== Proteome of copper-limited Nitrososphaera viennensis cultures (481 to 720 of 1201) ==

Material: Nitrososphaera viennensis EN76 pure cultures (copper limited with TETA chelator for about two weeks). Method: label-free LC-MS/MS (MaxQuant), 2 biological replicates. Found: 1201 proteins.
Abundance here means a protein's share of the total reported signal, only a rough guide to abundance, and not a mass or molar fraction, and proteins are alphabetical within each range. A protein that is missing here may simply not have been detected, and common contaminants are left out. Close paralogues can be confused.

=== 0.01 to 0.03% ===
- Adenine phosphoribosyltransferase (apt)
- 3-phosphoshikimate 1-carboxyvinyltransferase (aroA)
- 3-dehydroquinate dehydratase (aroD)
- Shikimate dehydrogenase (NADP(+)) (aroE)
- Shikimate kinase (aroK)
- Putative arsenical pump-driving ATPase ArsA (arsA)
- Asparagine--tRNA ligase (asnS)
- Aspartate--tRNA(Asp/Asn) ligase (aspS2)
- Adenosylmethionine-8-amino-7-oxononanoate transaminase (bioA)
- ATP-dependent dethiobiotin synthetase BioD (bioD)
- Cobyrinate a,c-diamide synthase (cbiA)
- Cobalt-precorrin-6Y C(5,15)-methyltransferase (cbiE)
- Cell division cycle protein 48 (cdc48-3)
- (R)-citramalate synthase (cimA)
- Coenzyme A biosynthesis bifunctional protein CoaBC (coaBC)
- Phosphopantetheine adenylyltransferase (coaD)
- Translation initiation factor 6 (eIF-6)
- Putative tRNA-splicing endonuclease (endA1)
- tRNA-splicing endonuclease (endA2)
- Flagellin (flaB3)
- Putative UDP-glucose-hexose-1-phosphate uridylyltransferase (galT)
- Glutamyl-tRNA(Gln) amidotransferase subunit A (gatA)
- Glutamyl-tRNA(Gln) amidotransferase subunit D (gatD)
- Geranylgeranyl pyrophosphate synthase (gds)
- Nitrogen regulatory protein P-II (glnB)
- Beta-lactamase-like protein (gloB)
- 2,3-bisphosphoglycerate-dependent phosphoglycerate mutase (gpmB)
- Protein GrpE (grpE)
- Glyoxylate reductase (gyaR)
- Probable porphobilinogen deaminase (hemC)
- Imidazole glycerol phosphate synthase subunit HisF (hisF)
- Imidazole glycerol phosphate synthase subunit HisH (hisH)
- Histidine--tRNA ligase (hisS)
- Homoserine dehydrogenase (hom)
- Cysteine desulfurase (iscS)
- 3-isopropylmalate dehydrogenase (leuB)
- 3-isopropylmalate dehydratase large subunit (leuC1)
- DNA ligase (lig)
- Luciferase-like monooxygenase family protein (mer)
- Putative methionine synthase (metH)
- Putative methionine synthase (metH1)
- DNA double-strand break repair protein Mre11 (mre11)
- 3-hydroxy-3-methylglutaryl coenzyme A reductase (mvaA)
- ADP-dependent (S)-NAD(P)H-hydrate dehydratase (nnrD)
- NADH-quinone oxidoreductase subunit B (nuoB)
- NADH-quinone oxidoreductase subunit D (nuoD)
- NADH-quinone oxidoreductase subunit I (nuoI)
- Probable transcription termination protein NusA (nusA)
- DUF432 domain-containing protein (NVIE_000120)
- Uncharacterized protein (NVIE_000160)
- Putative adenylate/guanylate cyclase (NVIE_000190)
- Putative Rhodanese-related sulfurtransferase (NVIE_000310)
- Putative beta-lactamase domain-containing metal-dependent RNase (NVIE_000450)
- Putative deoxyribonuclease/rho motif-related TRAM-domain containing protein (NVIE_000460)
- Putative siroheme synthase (NVIE_000720)
- Uncharacterized protein (NVIE_000760)
- 4-vinyl reductase 4VR domain-containing protein (NVIE_000950)
- Putative surface-associated Ca2+-binding protein, hemolysin-type (NVIE_001010)
- Putative transcriptional regulator (NVIE_001130)
- Sjogrens syndrome scleroderma autoantigen 1 (NVIE_001550)
- Uncharacterized protein (NVIE_001800)
- Putative transcriptional regulator, TetR family (Modular protein) (NVIE_002180)
- UPF0284 protein NVIE_002360 (NVIE_002360)
- Putative alpha/beta hydrolase fold protein (NVIE_002500)
- Putative diphthine synthase (NVIE_002640)
- Uncharacterized protein (NVIE_003240)
- Putative blue (Type 1) copper domain protein (NVIE_003430)
- Deoxyribonuclease/rho motif-related TRAM domain containing protein (NVIE_003620)
- Putative FAD linked oxidase-like (NVIE_003810)
- Putative universal stress family protein (NVIE_003960)
- Uncharacterized protein (NVIE_003980)
- Putative UspA domain protein (NVIE_004120)
- Putative histidine triad protein (NVIE_004710)
- Uncharacterized protein (NVIE_004790)
- Putative nucleotidyl transferase (NVIE_004920)
- Uncharacterized protein (NVIE_004960)
- RNA-binding protein (NVIE_005130)
- Alkyl hydroperoxide reductase/thiol specific antioxidant family protein (NVIE_005140)
- Archaeal coiled-coil protein (NVIE_005430)
- PfkB family carbohydrate kinase (NVIE_005540)
- Putative UspA domain protein (NVIE_006640)
- Nucleotidyl-transferase (NVIE_006800)
- Putative glucosamine-1-phosphate N-acetyltransferase (NVIE_006810)
- Cyclic nucleotide-binding domain-containing protein (NVIE_006960)
- Putative Pyridoxamine 5-phosphate oxidase (NVIE_007030)
- Beta-lactamase domain-containing protein (NVIE_007180)
- 5' nucleotidase, deoxy (Pyrimidine), cytosolic type C protein (NT5C) (NVIE_007440)
- Peptidase M3A/M3B catalytic domain-containing protein (NVIE_007480)
- Putative iron (Metal) dependent repressor, DtxR family (NVIE_007560)
- Putative acetyltransferase (NVIE_007620)
- Putative methyltransferase type 11 (NVIE_007720)
- Uncharacterized protein (NVIE_008080)
- Putative agmatinase (NVIE_008350)
- Putative transcriptional regulator, ArsR family (NVIE_008490)
- UDP-N-acetylglucosamine 2-epimerase (NVIE_008910)
- Rad50/SbcC-type AAA domain-containing protein (NVIE_009080)
- Uncharacterized protein (NVIE_009100)
- Helicase domain protein (NVIE_009160)
- Uncharacterized protein (NVIE_009300)
- Uncharacterized protein (NVIE_009320)
- Deoxyribonuclease/rho motif-related TRAM domain containing protein (NVIE_009570)
- Putative 3-isopropylmalate dehydratase (NVIE_009730)
- ArnR1-like winged helix-turn-helix domain-containing protein (NVIE_010340)
- Putative phosphoesterase, DHHA1 (NVIE_010490)
- Endoribonuclease L-PSP (NVIE_010580)
- Putative phosphoribosyl transferase (NVIE_010900)
- Putative protease TldD (NVIE_011720)
- Putative cytochrome c biogenesis protein, transmembrane region (NVIE_011760)
- Alkyl hydroperoxide reductase (NVIE_011770)
- Uncharacterized protein (NVIE_012480)
- Phosphatase of the haloacid dehalogenase (HAD)-like hydrolase family (NVIE_012520)
- Putiative histidine triad (HIT) protein (NVIE_012540)
- Putative aconitase subunit 1 (NVIE_012770)
- DUF126 domain-containing protein (NVIE_012780)
- TFIIB-type domain-containing protein (NVIE_012790)
- DUF218 domain-containing protein (NVIE_013080)
- Nicotinamide-nucleotide adenylyltransferase (NVIE_013200)
- PEFG-CTERM sorting domain-containing protein (NVIE_013530)
- Roadblock/LAMTOR2 domain-containing protein (NVIE_013800)
- Uncharacterized protein (NVIE_013810)
- Putative cytidylate kinase (NVIE_013860)
- Putative 1-(5-phosphoribosyl)-5-amino-4-imidazole-carboxylate (AIR) carboxylase (NVIE_013930)
- Putative ATP--cobalamin adenosyltransferase (NVIE_013980)
- Putative metal dependent phosphohydrolase with HD domain (NVIE_014010)
- Putative threonyl/alanyl tRNA ligase second additional domain protein (NVIE_014190)
- Uncharacterized protein (NVIE_014350)
- Putative universal stress family protein (NVIE_014840)
- Putative signal transduction histidine kinase, with PAS, phosphoacceptor and ATP binding domain (NVIE_015250)
- Putative signal transduction response regulator, receiver domain (NVIE_015260)
- Alpha-D-phosphohexomutase (NVIE_015310)
- Uncharacterized protein (NVIE_015410)
- Uncharacterized protein (NVIE_015710)
- Peptide/opine/nickel ABC uptake transporter, substrate-binding protein (NVIE_016160)
- LysC-like protein (NVIE_016530)
- Uncharacterized protein (NVIE_016590)
- NodB homology domain-containing protein (NVIE_016680)
- DUF87 domain-containing protein (NVIE_016830)
- Putative agmatinase (NVIE_016870)
- Uncharacterized protein (NVIE_017240)
- Uncharacterized protein (NVIE_017410)
- Uncharacterized protein (NVIE_017750)
- Thaumarchaeal output domain-containing protein (NVIE_018120)
- Alpha/beta hydrolase fold protein (NVIE_018400)
- Putative FAD-dependent pyridine nucleotide-disulfide oxidoreductase (Sulfide:quinone oxidoreductase-like) (NVIE_018490)
- Uncharacterized protein (NVIE_018560)
- DUF541 domain-containing protein (NVIE_018610)
- Putative glutamate racemase (NVIE_018800)
- HTH arsR-type domain-containing protein (NVIE_019100)
- Uncharacterized protein (NVIE_019190)
- Uncharacterized protein (NVIE_019630)
- Putative carbon-nitrogen hydrolase (NVIE_020370)
- Geranylgeranylglyceryl phosphate synthase (NVIE_020530)
- Putative Zinc uptake transporter, substrate-binding protein (NVIE_021010)
- Putative Polar-differentiation response regulator divK (NVIE_021320)
- Protein translation factor SUI1 homolog (NVIE_022320)
- Putative adenylate kinase (NVIE_022570)
- Zinc-ribbon domain-containing protein (NVIE_022600)
- Uncharacterized protein (NVIE_022780)
- Putative beta-lactamase domain protein (NVIE_022830)
- NFACT RNA-binding domain-containing protein (NVIE_022860)
- Uncharacterized protein (NVIE_023340)
- Putative dihydropteroate synthase (NVIE_023420)
- Uncharacterized protein (NVIE_023740)
- Putative thioredoxin (Modular protein) (NVIE_024000)
- Blue (type 1) copper domain-containing protein (NVIE_024190)
- PfkB family carbohydrate kinase (NVIE_024230)
- Aminotransferase (NVIE_024330)
- Dodecin domain-containing protein (NVIE_024550)
- Uncharacterized protein (NVIE_024610)
- Putative CBS domain-containing signal transduction (NVIE_024740)
- Putative dephospho-CoA kinase, CoaE (NVIE_025120)
- SnoaL-like domain-containing protein (NVIE_025250)
- Putative tRNA methyltransferase complex GCD14 subunit (NVIE_025600)
- DUF2024 family protein (NVIE_026300)
- Putative signal transduction response regulator, receiver domain (NVIE_026340)
- Putative methyltransferase (NVIE_026460)
- Putative phosphate transport regulator (NVIE_026490)
- Uncharacterized protein (NVIE_026520)
- Uncharacterized protein (NVIE_026590)
- Uncharacterized protein (NVIE_026610)
- Uroporphyrinogen-III C-methyltransferase (NVIE_027750)
- Uncharacterized protein (NVIE_027770)
- Putative CRISPR-associated exonuclease, Cas4 family (NVIE_027860)
- Putative phosphosulfolactate synthase (NVIE_028040)
- Uncharacterized protein (NVIE_028080)
- Putative peptidase M20 (NVIE_028190)
- Oxidoreductase, aldo/keto reductase family (NVIE_028260)
- Putative dihydroorotate dehydrogenase (NVIE_028390)
- Putative metallophosphoesterase (NVIE_028520)
- Methyl-accepting transducer domain-containing protein (NVIE_028690)
- Putative Pyridoxamine 5-phosphate oxidase (NVIE_028830)
- Acetyltransferase-like protein (NVIE_028850)
- HNH endonuclease 5 domain-containing protein (NVIE_028910)
- Uncharacterized protein (NVIE_028990)
- Putative subtilase family protein (NVIE_029250)
- Uncharacterized protein (NVIE_029680)
- Putative prephenate dehydrogenase (NVIE_0582)
- RNA 2,3-cyclic phosphodiesterase (NVIE_2576)
- Oligoendopeptidase, pepF/M3 family (pepF)
- Poly(R)-hydroxyalkanoic acid synthase (phaC)
- Phenylalanine--tRNA ligase beta chain (pheT)
- Putative pyruvate dehydrogenase/ pyruvate oxidase (pox)
- Proline--tRNA ligase (proS)
- Ribose-phosphate pyrophosphokinase (prs)
- Phosphoribosylaminoimidazole-succinocarboxamide synthase (purC)
- N5-carboxyaminoimidazole ribonucleotide mutase (purE1)
- N5-carboxyaminoimidazole ribonucleotide synthase (purK)
- Phosphoribosylglycinamide formyltransferase (purN)
- 5-formaminoimidazole-4-carboxamide-1-(Beta)-D-ribofuranosyl 5-monophosphate ligase (purP2)
- Phosphoribosylformylglycinamidine synthase subunit PurS (purS)
- Aspartate carbamoyltransferase regulatory chain (pyrI)
- 7-carboxy-7-deazaguanine synthase (queE)
- 6,7-dimethyl-8-ribityllumazine synthase (ribH)
- Ribosomal RNA large subunit methyltransferase E (rlmE)
- Ribonuclease H (rnhA)
- 50S ribosomal protein L15e (rpl15e)
- 50S ribosomal protein L30e (rpl30e)
- 50S ribosomal protein L39e (rpl39e)
- Putative DNA-directed RNA polymerase subunit M (rpoM)
- 30S ribosomal protein S11 (rps11p)
- 30S ribosomal protein S14 type Z (rps14p)
- Serine--tRNA ligase (serS)
- Signal recognition particle 19 kDa protein (srp19)
- FeS cluster assembly protein SufB (sufB)
- Transcription initiation factor IIB (tfb3)
- Homoserine kinase (thrB)
- Threonine synthase (thrC2)
- Ribulose-phosphate 3-epimerase protein with N-terminal transketolase domain (tktA)
- Topoisomerase IIB, subunitA (top6A)
- Type 2 DNA topoisomerase 6 subunit B (top6B)
- Triosephosphate isomerase (tpiA)
- Tryptophan synthase alpha chain (trpA)
- Anthranilate phosphoribosyltransferase (trpD)
- Anthranilate synthase component 1 (trpE)
- Thioredoxin (trxA2)
- Putative 3-octaprenyl-4-hydroxybenzoate carboxy-lyase (ubiD)
- Urease subunit gamma (ureA1)
- Urease subunit beta (ureB1)
- Putative urease accessory protein UreE (ureE)
- Urease accessory protein UreG (ureG)